## Macaca fascicularis ARHGEF2, Rho guanine nucleotide exchange factor 2

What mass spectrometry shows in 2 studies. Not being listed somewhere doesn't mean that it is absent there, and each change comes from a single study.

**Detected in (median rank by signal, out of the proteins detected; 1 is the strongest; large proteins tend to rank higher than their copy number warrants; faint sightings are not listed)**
* cerebral cortex  #910 of 5300 (1 study)
* spinal cord  #1900 of 5200 (1 study)

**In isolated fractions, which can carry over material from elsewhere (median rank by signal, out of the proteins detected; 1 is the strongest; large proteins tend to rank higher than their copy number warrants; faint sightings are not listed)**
* cerebral cortex, synaptosomes  #1300 of 7900 (1 study)